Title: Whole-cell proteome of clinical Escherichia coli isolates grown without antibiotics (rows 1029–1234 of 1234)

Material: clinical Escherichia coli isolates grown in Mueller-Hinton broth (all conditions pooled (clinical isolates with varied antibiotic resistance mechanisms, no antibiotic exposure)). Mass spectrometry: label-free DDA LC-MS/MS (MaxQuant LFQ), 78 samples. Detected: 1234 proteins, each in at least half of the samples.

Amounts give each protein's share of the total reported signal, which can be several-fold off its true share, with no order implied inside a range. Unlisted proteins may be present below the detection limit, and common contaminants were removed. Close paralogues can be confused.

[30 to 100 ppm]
• BDBEODDP_01165, putative metal-dependent hydrolase YcfH
• ELGGPMEP_01477, HTH-type transcriptional regulator CysB
• HJOKHKII_03372, putative GTP-binding protein YjiA
• MFDHIIPA_02796, hypothetical protein
• NDKOGNOP_01125, Ribosomal RNA large subunit methyltransferase K/L
• NDKOGNOP_04766, Hydroxyacylglutathione hydrolase GloB
• OKDCKLBA_01815, Trehalose-6-phosphate synthase
• OKDCKLBA_02139, Transaldolase
• PFBPECIA_01100, DNA topoisomerase 4 subunit B
• PFBPECIA_01177, Pyrroline-5-carboxylate reductase
• PFBPECIA_02785, Glucans biosynthesis glucosyltransferase H
• PNPLODAB_00466, Magnesium and cobalt efflux protein CorC
• PNPLODAB_00956, Inner membrane protein YebE
• PNPLODAB_00963, hypothetical protein
• PNPLODAB_01110, FeS cluster assembly protein SufB
• PNPLODAB_01321, Lipopolysaccharide export system protein LptA
• PNPLODAB_02130, NADH-quinone oxidoreductase subunit H
• PNPLODAB_02420, 3-hydroxyacyl-[acyl-carrier-protein] dehydratase FabZ
• PNPLODAB_02469
• PNPLODAB_02892, Nitrite reductase (NADH) small subunit
• PNPLODAB_03701, Pyridoxal phosphate phosphatase YigL

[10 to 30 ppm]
• BFNDCOEE_03884, Periplasmic trehalase
• BHDLOEDO_00463, Formate-dependent phosphoribosylglycinamide formyltransferase
• BLOJIPFB_00548, 1-(5-phosphoribosyl)-5-[(5-phosphoribosylamino)methylideneamino] imidazole-4-carboxamide isomerase
• CEJHCKJO_01841, N-ethylmaleimide reductase
• CKAKOHDH_02533, Fructokinase
• GDGAFJPJ_01629, Hydrogenase 3 maturation protease
• GDGAFJPJ_02503, Der GTPase-activating protein YihI
• HMIIFDGB_00298, 3-phosphoshikimate 1-carboxyvinyltransferase
• HMIIFDGB_00463, Putative dimethyl sulfoxide reductase chain YnfE
• HOMAGLGO_01774, Putative xanthine dehydrogenase molybdenum-binding subunit XdhA
• HOMAGLGO_02595, Ribonuclease E
• HOMAGLGO_03274, N-acetylglucosamine repressor
• IGDEAAFK_01832, ECF RNA polymerase sigma-E factor
• JAPEBFAC_03690, Aerobic glycerol-3-phosphate dehydrogenase
• JBBMELNE_01590, Thiosulfate sulfurtransferase YnjE
• JCJOCBMM_04451, Polyol:NADP oxidoreductase
• JEEKBHCJ_00865, putative oxidoreductase YdgJ
• JEMBJNCM_01153, Histidinol-phosphate aminotransferase
• JEMBJNCM_02242, Soluble lytic murein transglycosylase
• JIOIMHAJ_00339, Pyridoxal phosphate phosphatase YbhA
• JIOIMHAJ_03014, putative adenosine monophosphate-protein transferase fic
• KFGCNKFC_01129, Putative oxidoreductase YgfK
• KFGCNKFC_02381, PTS system fructose-specific EIIBBC component
• KFGCNKFC_02920, putative oxidoreductase YdhV
• KGMELFOP_01884, Siroheme synthase
• KJLMEHHG_01281, Protease 4
• LKDNNJHI_02548, Cell division protein FtsX
• MCCOJDHE_02311, Orotidine 5-phosphate decarboxylase
• MCCOJDHE_03139, putative ABC transporter ATP-binding protein YheS
• MCCOJDHE_03240, Glycerophosphodiester phosphodiesterase, cytoplasmic
• MDKIONIE_02616, putative oxidoreductase YciK
• MDKIONIE_02713, Protein TolA
• MFDHIIPA_01030, P-protein
• MFDHIIPA_01545, PEP-dependent dihydroxyacetone kinase, ADP-binding subunit DhaL
• MGFGECDL_01273, Recombination-associated protein RdgC
• MGPNOCHN_00150, N5-carboxyaminoimidazole ribonucleotide synthase
• MGPNOCHN_00540, Lon protease
• MGPNOCHN_02221, 2-octaprenylphenol hydroxylase
• MGPNOCHN_03214, L-seryl-tRNA(Sec) selenium transferase
• MGPNOCHN_04153, hypothetical protein
• NBFEBOLO_00824, Sulfite reductase
• NBFEBOLO_01253, Thiamine-binding periplasmic protein
• NBFEBOLO_01462, Fumarate hydratase class II
• NBFEBOLO_01995, Acyl-coenzyme A dehydrogenase
• NBFEBOLO_02889, Sigma-E factor regulatory protein RseB
• NBFEBOLO_03078, Methionine synthase
• NBFEBOLO_04063, Bifunctional aspartokinase/homoserine dehydrogenase 2
• NBFEBOLO_04431, Alcohol dehydrogenase, propanol-preferring
• NBFEBOLO_04480, Lactaldehyde dehydrogenase
• NDKOGNOP_01092, Periplasmic AppA protein
• NDKOGNOP_01095, Cytochrome bd-II ubiquinol oxidase subunit 1
• NDKOGNOP_01263, Small ribosomal subunit biogenesis GTPase RsgA
• NDKOGNOP_01961, sn-glycerol-3-phosphate-binding periplasmic protein UgpB
• NDKOGNOP_02069, 3-dehydroquinate dehydratase
• NDKOGNOP_04255, Exodeoxyribonuclease I
• OFFKKPFB_00655, Exodeoxyribonuclease III
• OFFKKPFB_01026, Ribosomal large subunit pseudouridine synthase B
• OFFKKPFB_01306, hypothetical protein
• OFFKKPFB_01686, Class B acid phosphatase
• OFFKKPFB_02102, Putative L-lactate dehydrogenase operon regulatory protein
• OFFKKPFB_03102, Thiol:disulfide interchange protein DsbG
• OFFKKPFB_04327, Ribokinase
• OGBIEJAG_00276, Nicotinamide-nucleotide amidohydrolase PncC
• OGBIEJAG_00335, Lysine/arginine/ornithine-binding periplasmic protein
• OGBIEJAG_00717, hypothetical protein
• OGBIEJAG_01958, ABC transporter ATP-binding protein uup
• OGBIEJAG_02191, Protein MtfA
• OGBIEJAG_02686, Non-specific ribonucleoside hydrolase RihC
• OGBIEJAG_02981, Ferrochelatase
• OGBIEJAG_03471, Esterase YbfF
• OGBIEJAG_04487, Uroporphyrinogen-III synthase
• OKDCKLBA_00054, D-erythrose-4-phosphate dehydrogenase
• OKDCKLBA_02262, Cell division protein DedD
• OKDCKLBA_03667, Altronate oxidoreductase
• OKDCKLBA_04307, putative oxidoreductase YtbE
• PFBPECIA_00035, Cytoplasmic alpha-amylase
• PFBPECIA_00373, putative protein YnfD
• PFBPECIA_00444, Anaerobic glycerol-3-phosphate dehydrogenase subunit A
• PFBPECIA_00798, Ribosomal RNA small subunit methyltransferase A
• PFBPECIA_01673, Penicillin-binding protein 1A
• PFBPECIA_02059, Ribonuclease I
• PFBPECIA_02119, Trifunctional NAD biosynthesis/regulator protein NadR
• PFBPECIA_02838, hypothetical protein
• PFBPECIA_03688, putative iron export ATP-binding protein FetA
• PFBPECIA_03721, hypothetical protein
• PFBPECIA_04261, Ribosomal RNA small subunit methyltransferase E
• PFBPECIA_04459, Large-conductance mechanosensitive channel
• PFBPECIA_04875, Putative phosphoserine phosphatase 2
• PFBPECIA_05004, Pantothenate kinase
• PNPLODAB_00062, Large ribosomal RNA subunit accumulation protein YceD
• PNPLODAB_00064, Ribosomal large subunit pseudouridine synthase C
• PNPLODAB_00103, O-acetyl-ADP-ribose deacetylase
• PNPLODAB_00114, putative phosphatase YcdX
• PNPLODAB_00370, Transcriptional regulator ModE
• PNPLODAB_00462, 2-octaprenyl-3-methyl-6-methoxy-1,4-benzoquinol hydroxylase
• PNPLODAB_00505, Regulator of nucleoside diphosphate kinase
• PNPLODAB_00517, Peptide transporter CstA
• PNPLODAB_00556, putative protein YbcJ
• PNPLODAB_00578, HTH-type transcriptional repressor AllR
• PNPLODAB_00692, Pyrimidine/purine nucleoside phosphorylase
• PNPLODAB_00699, Phosphate starvation-inducible protein PsiF
• PNPLODAB_00886, D-cysteine desulfhydrase
• PNPLODAB_01064, L-cystine uptake protein TcyP
• PNPLODAB_01106, putative protein
• PNPLODAB_01107, 1,4-dihydroxy-2-naphthoyl-CoA hydrolase
• PNPLODAB_01113, Cysteine desulfurase
• PNPLODAB_01140, Ribonuclease T
• PNPLODAB_01208, Spermidine N(1)-acetyltransferase
• PNPLODAB_01263, Ribosomal protein L11 methyltransferase
• PNPLODAB_01283, Ribonuclease G
• PNPLODAB_01303, N-acetylneuraminate lyase
• PNPLODAB_01305, Putative N-acetylmannosamine-6-phosphate 2-epimerase
• PNPLODAB_01319, RNA polymerase sigma-54 factor
• PNPLODAB_01341, RNA-binding protein YhbY
• PNPLODAB_01386, PTS system sorbose-specific EIIB component
• PNPLODAB_01396, Threonine/serine transporter TdcC
• PNPLODAB_01477, 3,5-cyclic adenosine monophosphate phosphodiesterase CpdA
• PNPLODAB_01616, hypothetical protein
• PNPLODAB_01800, 7-carboxy-7-deazaguanine synthase
• PNPLODAB_01843, Hydrogenase maturation factor HypD
• PNPLODAB_01860, Hydrogenase-4 component A
• PNPLODAB_01890, Multidrug export protein EmrA
• PNPLODAB_01996, Cytidine deaminase
• PNPLODAB_02036, Ribosomal small subunit pseudouridine synthase A
• PNPLODAB_02045, Nitrate/nitrite response regulator protein NarL
• PNPLODAB_02136, NAD(P)H-quinone oxidoreductase subunit 3
• PNPLODAB_02138, HTH-type transcriptional regulator HdfR
• PNPLODAB_02243, Homoserine kinase
• PNPLODAB_02339, DNA gyrase inhibitor YacG
• PNPLODAB_02346, Nicotinate-nucleotide pyrophosphorylase [carboxylating]
• PNPLODAB_02384, Poly(A) polymerase I
• PNPLODAB_02453, Thioredoxin 2
• PNPLODAB_02455, Uracil-DNA glycosylase
• PNPLODAB_02503, Co-chaperone protein HscB
• PNPLODAB_02543, Glycine cleavage system transcriptional repressor
• PNPLODAB_02548, putative protein
• PNPLODAB_02618, Nucleoside permease NupC
• PNPLODAB_02641, DNA-binding transcriptional activator EvgA
• PNPLODAB_02761, ADP-heptose--LPS heptosyltransferase 2
• PNPLODAB_02871, Transcriptional regulator DauR
• PNPLODAB_02917, ADP compounds hydrolase NudE
• PNPLODAB_03104, tRNA-dihydrouridine(20/20a) synthase
• PNPLODAB_03112, Replicative DNA helicase
• PNPLODAB_03194, Transcriptional regulatory protein BasR
• PNPLODAB_03265, Lipopolysaccharide export system permease protein LptF
• PNPLODAB_03303, putative protein YtfJ
• PNPLODAB_03312, hypothetical protein
• PNPLODAB_03376, Outer membrane lipoprotein Blc
• PNPLODAB_03392, hypothetical protein
• PNPLODAB_03424, Fatty acid metabolism regulator protein
• PNPLODAB_03425, hypothetical protein
• PNPLODAB_03491, Vitamin B12 import ATP-binding protein BtuD
• PNPLODAB_03687, 5-amino-6-(5-phospho-D-ribitylamino)uracil phosphatase YigB
• PNPLODAB_03688, DNA helicase II
• PNPLODAB_03735, Sec-independent protein translocase protein TatC
• PNPLODAB_03738, 3-octaprenyl-4-hydroxybenzoate carboxy-lyase
• PNPLODAB_03739, NAD(P)H-flavin reductase
• PNPLODAB_03745, Protoporphyrinogen IX dehydrogenase [menaquinone]
• PNPLODAB_03780, Transcriptional regulatory protein BaeR
• PNPLODAB_03839, ATP phosphoribosyltransferase
• PNPLODAB_03863, Argininosuccinate lyase
• PNPLODAB_03866, Acetylornithine deacetylase
• PNPLODAB_03903, Flavodoxin/ferredoxin--NADP reductase
• PNPLODAB_03905, hypothetical protein
• PNPLODAB_04298
• PNPLODAB_04304, Ribosomal RNA small subunit methyltransferase G
• PNPLODAB_04412, hypothetical protein

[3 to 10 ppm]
• CEJHCKJO_03785, Cell division protein FtsN
• KNFHFIEF_00571, ATP-dependent dethiobiotin synthetase BioD 1
• KNFHFIEF_02963, Guanosine-5-triphosphate,3-diphosphate pyrophosphatase
• MCCOJDHE_01427, Bifunctional protein PutA
• MGPNOCHN_02934, Septum site-determining protein MinC
• NBFEBOLO_01651, tRNA threonylcarbamoyladenosine biosynthesis protein TsaB
• NDKOGNOP_05023, hypothetical protein
• OGBIEJAG_00185, HTH-type transcriptional regulator CysL
• OGBIEJAG_03202, HTH-type transcriptional regulator DmlR
• PNPLODAB_00321, Glutamine transport system permease protein GlnP
• PNPLODAB_01308, Glutamate synthase
• PNPLODAB_01412, Protein YqjC
• PNPLODAB_02320, Transcriptional regulator MraZ
• PNPLODAB_02789, Bifunctional (p)ppGpp synthase/hydrolase SpoT
• PNPLODAB_02968, Quercetin 2,3-dioxygenase
• PNPLODAB_03374, Fumarate reductase subunit D
• PNPLODAB_03774, putative protease YdcP

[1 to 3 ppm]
• JAPEBFAC_03874, 2-dehydropantoate 2-reductase